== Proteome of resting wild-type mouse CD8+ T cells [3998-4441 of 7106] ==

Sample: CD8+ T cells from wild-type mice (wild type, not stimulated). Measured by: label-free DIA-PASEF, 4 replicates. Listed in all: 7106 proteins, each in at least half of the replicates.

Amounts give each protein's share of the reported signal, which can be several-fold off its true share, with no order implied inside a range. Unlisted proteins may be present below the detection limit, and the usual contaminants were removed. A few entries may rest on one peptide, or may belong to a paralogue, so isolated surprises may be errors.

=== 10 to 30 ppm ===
ATP-dependent translocase ABCB1 (Abcb1b); Protein Abitram (Abitram); Acetyl-CoA carboxylase 1 (Acaca); Acyl-coenzyme A thioesterase 8 (Acot8); Alpha-actinin-2 (Actn2); Actin-related protein 8 (Actr8); tRNA-specific adenosine deaminase 1 (Adat1); tRNA-specific adenosine deaminase 2 (Adat2); Aftiphilin (Aftph); 1,5-anhydro-D-fructose reductase (Akr1e2); Dol-P-Glc:Glc(2)Man(9)GlcNAc(2)-PP-Dol alpha-1,2-glucosyltransferase (Alg10b); Dol-P-Man:Man(5)GlcNAc(2)-PP-Dol alpha-1,3-mannosyltransferase (Alg3); E3 ubiquitin-protein ligase AMFR (Amfr).
AMP deaminase 3 (Ampd3); Ankyrin repeat and KH domain containing 1 (Ankhd1); Ankyrin repeat domain-containing protein 46 (Ankrd46); AP-3 complex subunit mu-2 (Ap3m2); Arf-GAP with Rho-GAP domain, ANK repeat and PH domain-containing protein 1 (Arap1); Brefeldin A-inhibited guanine nucleotide-exchange protein 1 (Arfgef1); Rho GTPase-activating protein 26 (Arhgap26); E3 ubiquitin-protein ligase ARIH2 (Arih2); ADP-ribosylation factor-like protein 1 (Arl1); ADP-ribosylation factor-like protein 2-binding protein (Arl2bp); ADP-ribosylation factor-like protein 3 (Arl3); Arf-GAP with SH3 domain, ANK repeat and PH domain-containing protein 1 (Asap1); Autophagy-related protein 16-1 (Atg16l1).
Cysteine protease (Atg4b); Atlastin-2 (Atl2); Plasma membrane calcium-transporting ATPase 1 (Atp2b1); ATP synthase mitochondrial F1 complex assembly factor 1 (Atpaf1); Ataxin-1 (Atxn1); BAG family molecular chaperone regulator 4 (Bag4); 2-oxoisovalerate dehydrogenase subunit alpha (Bckdha); Bcl-2-like protein 11 (Bcl2l11); Protein bicaudal D homolog 2 (Bicd2); BRD4-interacting chromatin-remodeling complex-associated protein (Bicra); Polycomb complex protein BMI-1 (Bmi1); BMP-2-inducible protein kinase (Bmp2k); BLOC-1-related complex subunit 5 (Borcs5).
Bromodomain-containing protein 1 (Brd1); Bromodomain-containing protein 7 (Brd7); BSD domain-containing protein 1 (Bsdc1); Caspase activity and apoptosis inhibitor 1 (Caap1); Splicing factor Cactin (Cactin); Carnosine N-methyltransferase (Carnmt1); Caspase-2 (Casp2); Caspase-7 (Casp7); RING-type E3 ubiquitin transferase (Cbll1); Thyroid transcription factor 1-associated protein 26 (Ccdc59); Cyclin-L1 (Ccnl1); Cyclin-L2 (Ccnl2); Cyclin-Y (Ccny).
Vacuolar fusion protein CCZ1 homolog (Ccz1); Cell division cycle protein 27 homolog (Cdc27); CDC42 small effector protein 2 (Cdc42se2); Cell division cycle-associated 7-like protein (Cdca7l); Cyclin-dependent kinase 1 (Cdk1); Cyclin-dependent kinase 2 (Cdk2); Cyclin-dependent kinase 7 (Cdk7); Chromodomain Y-like protein (Cdyl); Centrosome-associated protein 350 (Cep350); Choline/ethanolamine kinase (Chkb); Protein capicua homolog (Cic); CDKN1A interacting zinc finger protein 1 (Ciz1); CLK4-associating serine/arginine rich protein (Clasrp).
Mitochondrial disaggregase (Clpb); COX assembly mitochondrial protein 2 homolog (Cmc2); Conserved oligomeric Golgi complex subunit 4 (Cog4); Conserved oligomeric Golgi complex subunit 5 (Cog5); COMM domain-containing protein 1 (Commd1); COMM domain-containing protein 10 (Commd10); COMM domain-containing protein 4 (Commd4); COMM domain-containing protein 5 (Commd5); COMM domain-containing protein 6 (Commd6); COMM domain-containing protein 9 (Commd9); Cytochrome c oxidase assembly protein COX14 (Cox14); Protein disulfide isomerase Creld2 (Creld2); Adapter molecule crk (Crk).
CREB-regulated transcription coactivator 2 (Crtc2); Casein kinase I isoform gamma-1 (Csnk1g1); Cystatin-C (Cst3); Cullin-4A (Cul4a); Protein CUSTOS (Custos); Cytochrome b-245 light chain (Cyba); Cytochrome P450 2S1 (Cyp2s1); DDB1- and CUL4-associated factor 5 (Dcaf5); mRNA-decapping enzyme 1B (Dcp1b); DENN domain-containing protein 1A (Dennd1a); DENN domain-containing protein 4B (Dennd4b); Microprocessor complex subunit DGCR8 (Dgcr8); ATP-dependent RNA helicase DHX33 (Dhx33).
RNA helicase (Dhx35); Protein diaphanous homolog 2 (Diaph2); DIS3-like exonuclease 1 (Dis3l); Distal membrane-arm assembly complex protein 1 (Dmac1); DnaJ homolog subfamily B member 4 (Dnajb4); DnaJ homolog subfamily C member 21 (Dnajc21); 2-(3-amino-3-carboxypropyl)histidine synthase subunit 2 (Dph2); Protein C-mannosyl-transferase DPY19L3 (Dpy19l3); Transcription factor E2F4 (E2f4); Nondiscriminating glutamyl-tRNA synthetase EARS2, mitochondrial (Ears2); Eukaryotic elongation factor 2 kinase (Eef2k); EH domain-containing protein 4 (Ehd4); RNA polymerase II elongation factor ELL (Ell).
Enolase-phosphatase E1 (Enoph1); Ectonucleoside triphosphate diphosphohydrolase 5 (Entpd5); Mammalian ependymin-related protein 1 (Epdr1); ELKS/Rab6-interacting/CAST family member 1 (Erc1); DNA excision repair protein ERCC-1 (Ercc1); DNA repair endonuclease XPF (Ercc4); Endoplasmic reticulum-Golgi intermediate compartment protein (Ergic1); Splicing factor ESS-2 homolog (Ess2); Protein EVI2B (Evi2b); Exocyst complex component 7 (Exoc7); Nuclease EXOG, mitochondrial (Exog); Eyes absent homolog (Eya3); Histone-lysine N-methyltransferase EZH1 (Ezh1).
Oxaloacetate tautomerase Fahd2a, mitochondrial (Fahd2a); Protein FAM168A (Fam168a); Protein FAM78A (Fam78a); F-box only protein 28 (Fbxo28); F-box only protein 3 (Fbxo3); F-box only protein 38 (Fbxo38); F-BAR domain only protein 1 (Fcho1); Ferrochelatase, mitochondrial (Fech); FHF complex subunit HOOK interacting protein 2A (Fhip2a); Acidic fibroblast growth factor intracellular-binding protein (Fibp); Flt3-interacting zinc finger protein 1 (Fiz1); Flotillin-2 (Flot2); 40S small subunit processome assembly factor 1 (Fsaf1).
Tissue alpha-L-fucosidase (Fuca1); Lysosomal alpha-glucosidase (Gaa); Gamma-aminobutyric acid receptor-associated protein-like 2 (Gabarapl2); Polypeptide N-acetylgalactosaminyltransferase 10 (Galnt10); Glutamine amidotransferase-like class 1 domain-containing protein 1 (Gatd1); Glutaryl-CoA dehydrogenase, mitochondrial (Gcdh); Gem (Nuclear organelle) associated protein 4 (Gemin4); Golgi to ER traffic protein 4 homolog (Get4); Predicted gene, 50478 (Gm50478); Glucocorticoid modulatory element-binding protein 1 (Gmeb1); Dihydroxyacetone phosphate acyltransferase (Gnpat); Golgi membrane protein 1 (Golm1); Golgi phosphoprotein 3 (Golph3).
Golgi phosphoprotein 3-like (Golph3l); G patch domain-containing protein 4 (Gpatch4); G-protein-signaling modulator 3 (Gpsm3); GRAM domain-containing protein 2B (Gramd2b); Glycogen synthase kinase-3 beta (Gsk3b); General transcription factor IIE subunit 2 (Gtf2e2); General transcription factor IIIC, polypeptide 3 (Gtf3c3); General transcription factor 3C polypeptide 5 (Gtf3c5); Translation factor Guf1, mitochondrial (Guf1); Granzyme A (Gzma); Histocompatibility 2, Q region locus 4 (H2-Q4); HAUS augmin-like complex subunit 5 (Haus5); E3 ubiquitin-protein ligase HECTD3 (Hectd3).
Porphobilinogen deaminase (Hmbs); HCLS1-binding protein 3 (Hs1bp3); Heparan sulfate 2-O-sulfotransferase 1 (Hs2st1); Heat shock 70 kDa protein 4L (Hspa4l); Interferon induced protein with tetratricpeptide repeats 1B like 1 (Ifit1bl1); Interferon-inducible GTPase 1 (Iigp1); Interleukin-6 receptor subunit beta (Il6st); Inhibitor of growth protein 4 (Ing4); Chromatin-remodeling ATPase INO80 (Ino80); Inositol polyphosphate 5-phosphatase K (Inpp5k); Inositol 1,4,5-triphosphate receptor associated 2 (Irag2); Integrin beta-1-binding protein 1 (Itgb1bp1); Integrin beta-3 (Itgb3).
Inositol 1,4,5-trisphosphate-gated calcium channel ITPR1 (Itpr1); Transcription factor JunB (Junb); Histone acetyltransferase KAT5 (Kat5); E3 ubiquitin-protein ligase KCMF1 (Kcmf1); Lysine-specific demethylase 5A (Kdm5a); Kinase D-interacting substrate 220 (Kidins220); Krueppel-like factor 2 (Klf2); Krev interaction trapped protein 1 (Krit1); Ligand dependent nuclear receptor corepressor (Lcor); LIM domain-binding protein 1 (Ldb1); Leukocyte receptor cluster member 1 homolog (Leng1); Legumain (Lgmn); Lck-interacting transmembrane adapter 1 (Lime1).
Lipoma-preferred partner homolog (Lpp); Ligand-dependent nuclear receptor-interacting factor 1 (Lrif1); Lysosomal-trafficking regulator (Lyst); Protein MAK16 homolog (Mak16); Dual specificity mitogen-activated protein kinase kinase 7 (Map2k7); E3 ubiquitin-protein ligase MARCHF5 (Marchf5); MARCKS-related protein (Marcksl1); Induced myeloid leukemia cell differentiation protein Mcl-1 homolog (Mcl1); Microspherule protein 1 (Mcrs1); Mediator of RNA polymerase II transcription subunit 1 (Med1); Mediator of RNA polymerase II transcription subunit 14 (Med14); Mediator of RNA polymerase II transcription subunit 15 (Med15); Mediator of RNA polymerase II transcription subunit 17 (Med17).
Mediator of RNA polymerase II transcription subunit 18 (Med18); Mediator of RNA polymerase II transcription subunit 20 (Med20); Mediator of RNA polymerase II transcription subunit 27 (Med27); Mediator of RNA polymerase II transcription subunit 8 (Med8); MIA SH3 domain ER export factor 3 (Mia3); E3 ubiquitin-protein ligase makorin-2 (Mkrn2); Vacuolar fusion protein MON1 homolog B (Mon1b); Myeloperoxidase (Mpo); Metallophosphoesterase 1 (Mppe1); Double-strand break repair protein MRE11 (Mre11); MRG/MORF4L-binding protein (Mrgbp); Large ribosomal subunit protein bL20m (Mrpl20); Large ribosomal subunit protein mL53 (Mrpl53).
Small ribosomal subunit protein uS12m (Mrps12); Small ribosomal subunit protein uS17m (Mrps17); Small ribosomal subunit protein mS31 (Mrps31); Ribosome-recycling factor, mitochondrial (Mrrf); Myb/SANT-like DNA-binding domain-containing protein 2 (Msantd2); Methylsterol monooxygenase 1 (Msmo1); Protein misato homolog 1 (Msto1); Phosphatidylinositol-3,5-bisphosphate 3-phosphatase MTMR2 (Mtmr2); Myotubularin-related protein 9 (Mtmr9); Mitochondrial translation release factor in rescue (Mtrfr); Myosin, heavy polypeptide 13, skeletal muscle (Myh13); Myosin, light chain 10, regulatory (Myl10); Unconventional myosin-Ie (Myo1e).
N-alpha-acetyltransferase 40 (Naa40); NAD kinase 2, mitochondrial (Nadk2); Napsin-A (Napsa); BOS complex subunit NCLN (Ncln); Nuclear receptor coactivator 2 (Ncoa2); Nuclear receptor coactivator 6 (Ncoa6); Nuclear receptor co-repressor 2 (Ncor2); NADH dehydrogenase [ubiquinone] 1 alpha subcomplex subunit 1 (Ndufa1); Acyl carrier protein, mitochondrial (Ndufab1); E3 ubiquitin-protein ligase NEDD4-like (Nedd4l); Nucleolus and neural progenitor protein (Nepro); Sialidase-1 (Neu1); Nuclear factor of activated T-cells c3 isoform IB-deltaXa (Nfatc3).
Nuclear factor 1 C-type (Nfic); Nuclear transcription factor Y subunit alpha (Nfya); NF-kappa-B-activating protein (Nkap); NF-kappaB repressing factor (Nkrf); Neurolysin, mitochondrial (Nln); NLR family member X1 (Nlrx1); Nitric oxide-associated protein 1 (Noa1); Ribosome biogenesis protein NOP53 (Nop53); E3 SUMO-protein ligase NSE2 (Nsmce2); 28S rRNA (cytosine-C(5))-methyltransferase (Nsun5); Iron-sulfur cluster transfer protein NUBPL (Nubpl); Protein numb homolog (Numb); Origin recognition complex subunit 3 (Orc3).
ORM1-like protein 3 (Ormdl3); PAN2-PAN3 deadenylation complex catalytic subunit Pan2 (Pan2); PAN2-PAN3 deadenylation complex subunit Pan3 (Pan3); 4'-phosphopantetheine phosphatase (Pank4); Retinal rod rhodopsin-sensitive cGMP 3',5'-cyclic phosphodiesterase subunit delta (Pde6d); Platelet endothelial cell adhesion molecule (Pecam1); Peroxisomal membrane protein PEX13 (Pex13); Peroxisomal membrane protein PEX14 (Pex14); Peroxisomal targeting signal 1 receptor (Pex5); Geranylgeranyl transferase type-1 subunit beta (Pggt1b); Phosphorylated adapter RNA export protein (Phax); Polyhomeotic-like protein 2 (Phc2); 1-phosphatidylinositol 4,5-bisphosphate phosphodiesterase beta-2 (Plcb2).
5'-3' exonuclease PLD4 (Pld4); POC1 centriolar protein homolog B (Poc1b); Protein O-glucosyltransferase 1 (Poglut1); DNA polymerase alpha catalytic subunit (Pola1); DNA polymerase alpha subunit B (Pola2); DNA polymerase epsilon subunit 3 (Pole3); DNA-directed RNA polymerase III subunit RPC3 (Polr3c); Ribonuclease P protein subunit p29 (Pop4); Ribonuclease P/MRP protein subunit POP5 (Pop5); POU domain protein (Pou2f1); Periphilin-1 (Pphln1); Protein phosphatase 1 regulatory subunit 12C (Ppp1r12c); Serine/threonine-protein phosphatase 4 regulatory subunit 3B (Ppp4r3b).
PR domain containing 2, with ZNF domain (Prdm2); Protein arginine N-methyltransferase 9 (Prmt9); Prosaposin (Psap); Phosphatidylserine synthase 1 (Ptdss1); Focal adhesion kinase 1 (Ptk2); Putative peptidyl-tRNA hydrolase PTRHD1 (Ptrhd1); tRNA pseudouridine(38/39) synthase (Pus3); tRNA pseudouridine synthase-like 1 (Pusl1); PWWP domain-containing DNA repair factor 3A (Pwwp3a); Pygopus 2 (Pygo2); Uncharacterized protein C3orf38 homolog (Q3TTL0); UPF0711 protein C18orf21 homolog (Q5XFZ0); Uncharacterized protein CXorf38 homolog (Q8C5K5).
RAB11 family interacting protein 1 (class I) (Rab11fip1); Ras-related protein Rab-32 (Rab32); Rab3 GTPase-activating protein catalytic subunit (Rab3gap1); Ras-related protein Rab-4A (Rab4a); Rab GTPase-binding effector protein 1 (Rabep1); Rab9 effector protein with kelch motifs (Rabepk); Rab-like protein 6 (Rabl6); Cell cycle checkpoint protein RAD1 (Rad1); Ran-binding protein 10 (Ranbp10); Ran-binding protein 9 (Ranbp9); Ras-related protein Rap-2c (Rap2c); Ras association domain-containing protein 1 (Rassf1); RCC1 and BTB domain-containing protein 2 (Rcbtb2).
RING finger and CHY zinc finger domain-containing protein 1 (Rchy1); Arginine-glutamic acid dipeptide repeats protein (Rere); Riboflavin kinase (Rfk); GTP-binding protein Rheb (Rheb); Mitochondrial Rho GTPase 1 (Rhot1); Regulator of MON1-CCZ1 complex (Rmc1); Regulator of microtubule dynamics protein 1 (Rmdn1); E3 ubiquitin-protein ligase RNF6 (Rnf6); RNA-binding region-containing protein 3 (Rnpc3); RPA-interacting protein (Rpain); RNA polymerase II-associated protein 1 (Rpap1); Putative RNA polymerase II subunit B1 CTD phosphatase Rpap2 (Rpap2); Ribonuclease P protein subunit p40 (Rpp40).
Regulatory-associated protein of mTOR (Rptor); Lysine-specific demethylase 9 (Rsbn1); Runt-related transcription factor (Runx1); Retinoid X receptor beta (Rxrb); RING1 and YY1-binding protein (Rybp); Sterile alpha motif domain-containing protein 1 (Samd1); N-terminal kinase-like protein (Scyl1); SCY1-like protein 2 (Scyl2); Succinate dehydrogenase assembly factor 1, mitochondrial (Sdhaf1); Selenoprotein S (Selenos); Histone-lysine N-methyltransferase SETD7 (Setd7); Swi5-dependent recombination DNA repair protein 1 homolog (Sfr1); Vesicle transport protein SFT2B (Sft2d2).
SAGA-associated factor 29 (Sgf29); NAD-dependent protein deacetylase sirtuin-1 (Sirt1); Mitochondrial dicarboxylate carrier (Slc25a10); Mitochondrial basic amino acids transporter (Slc25a29); Solute carrier family 25 member 32 (Slc25a32); Mitochondrial outer membrane protein SLC25A46 (Slc25a46); Long-chain fatty acid transport protein 4 (Slc27a4); Solute carrier family 2, facilitated glucose transporter member 1 (Slc2a1); Zinc transporter 7 (Slc30a7); Large neutral amino acids transporter small subunit 4 (Slc43a2); Solute carrier family 66 member 3 (Slc66a3); High affinity cationic amino acid transporter 1 (Slc7a1); Nonsense-mediated mRNA decay factor SMG9 (Smg9).
Small integral membrane protein 12 (Smim12); Cyclic GMP-AMP phosphodiesterase SMPDL3A (Smpdl3a); Sorting nexin-15 (Snx15); Sorting nexin-4 (Snx4); Spartin (Spart); Serine palmitoyltransferase 2 (Sptlc2); Protein SSXT (Ss18); Signal transducing adapter molecule 2 (Stam2); Stromal interaction molecule 2 (Stim2); Serine/threonine-protein kinase 11-interacting protein (Stk11ip); STE20/SPS1-related proline-alanine-rich protein kinase (Stk39); E3 ubiquitin-protein ligase CHIP (Stub1); Syntaxin-18 (Stx18).
Inactive C-alpha-formylglycine-generating enzyme 2 (Sumf2); SUN domain-containing protein 1 (Sun1); STAGA complex 65 subunit gamma (Supt7l); Histone-lysine N-methyltransferase SUV39H1 (Suv39h1); Small vasohibin-binding protein (Svbp); Nesprin-3 (Syne3); Synaptophysin-like protein 1 (Sypl1); TGF-beta-activated kinase 1 and MAP3K7-binding protein 1 (Tab1); Transforming acidic coiled-coil-containing protein 1 (Tacc1); Translational activator of cytochrome c oxidase 1 (Taco1); Threonine aspartase 1 (Tasp1); TBC1 domain family member 13 (Tbc1d13); Tubulin-specific chaperone E (Tbce).
Transforming growth factor beta regulator 1 (Tbrg1); Tyrosyl-DNA phosphodiesterase 1 (Tdp1); Protein TESPA1 (Tespa1); TCF3 fusion partner homolog (Tfpt); Transferrin receptor protein 1 (Tfrc); Thrombospondin-1 (Thbs1); Mitochondrial import inner membrane translocase subunit Tim8 A (Timm8a1); Triokinase/FMN cyclase (Tkfc); Transmembrane 6 superfamily member 1 (Tm6sf1); Transmembrane 9 superfamily member 1 (Tm9sf1); Transmembrane emp24 domain-containing protein 3 (Tmed3); Protein TMED8 (Tmed8); Transmembrane protein 106B (Tmem106b).
Protein kish-B (Tmem167b); Transmembrane protein 243, mitochondrial (Tmem243); Sigma intracellular receptor 2 (Tmem97); Tumor necrosis factor receptor superfamily member 18 (Tnfrsf18); Target of Myb1 membrane trafficking protein (Tom1); Tonsoku-like protein (Tonsl); DNA topoisomerase 3-beta-1 (Top3b); Torsin-1B (Tor1b); TNF receptor-associated factor 5 (Traf5); TNF receptor-associated factor 6 (Traf6); Three-prime repair exonuclease 1 (Trex1); Tripartite motif-containing protein 30A (Trim30a); Tripartite motif-containing 56 (Trim56).
Activating signal cointegrator 1 (Trip4); Transient receptor potential cation channel subfamily V member 2 (Trpv2); TSC22 domain family protein 2 (Tsc22d2); Tetratricopeptide repeat protein 4 (Ttc4); Gamma-tubulin complex component 6 (Tubgcp6); Dolichyl-diphosphooligosaccharide--protein glycosyltransferase subunit TUSC3 (Tusc3); Ubiquitin-conjugating enzyme E2 A (Ube2a); Ubiquitin-conjugating enzyme E2 D2 (Ube2d2); Ubiquitin-conjugating enzyme E2 E1 (Ube2e1); Ubiquitin-like protein 7 (Ubl7); E3 ubiquitin-protein ligase UBR1 (Ubr1); Putative E3 ubiquitin-protein ligase UBR7 (Ubr7); Uridine-cytidine kinase 1 (Uck1).
Uridine-cytidine kinase 2 (Uck2); Uridine-cytidine kinase-like 1 (Uckl1); Ceramide glucosyltransferase (Ugcg); E3 ubiquitin-protein ligase UHRF2 (Uhrf2); RING finger protein unkempt homolog (Unk); Ubiquinol-cytochrome c reductase complex assembly factor 2 (Uqcc2); Ubiquinol-cytochrome c reductase complex assembly factor 5 (Uqcc5); Cytochrome b-c1 complex subunit 10 (Uqcr11); Uroporphyrinogen-III synthase (Uros); Vesicle transport protein USE1 (Use1); Ubiquitin carboxyl-terminal hydrolase 4 (Usp4); Vesicle-associated membrane protein 7 (Vamp7); Vinculin (Vcl).
Spermatogenesis-defective protein 39 homolog (Vipas39); Vacuolar protein sorting-associated protein 26C (Vps26c); VPS35 endosomal protein-sorting factor-like (Vps35l); Vacuolar protein sorting-associated protein 45 (Vps45); Syndetin (Vps50); Vesicle transport through interaction with t-SNAREs homolog 1A (Vti1a); Integrator complex assembly factor WDR73 (Wdr73); Xaa-Pro aminopeptidase 3 (Xpnpep3); YEATS domain-containing protein 4 (Yeats4); Protein YIF1B (Yif1b); Splicing factor YJU2 (Yju2); Protein yippee-like 5 (Ypel5); YTH domain-containing family protein 1 (Ythdf1).
Zinc finger and BTB domain-containing protein 1 (Zbtb1); Zinc finger and BTB domain-containing protein 7A (Zbtb7a); Zinc finger CCHC domain-containing protein 7 (Zcchc7); Zinc finger protein 26 (Zfp26); Zinc finger protein 280D (Zfp280d); Zinc finger protein 362 (Zfp362); Zinc finger protein 825 (Zfp825); Zinc finger protein 871 (Zfp871); Zinc finger X-chromosomal protein (Zfx); Zinc finger MIZ domain-containing protein 2 (Zmiz2); Zinc finger protein 318 (Znf318); Zinc finger protein 330 (Znf330); E3 ubiquitin-protein ligase ZNF598 (Znf598).
Zinc finger protein 787 (Znf787); NFX1-type zinc finger-containing protein 1 (Znfx1).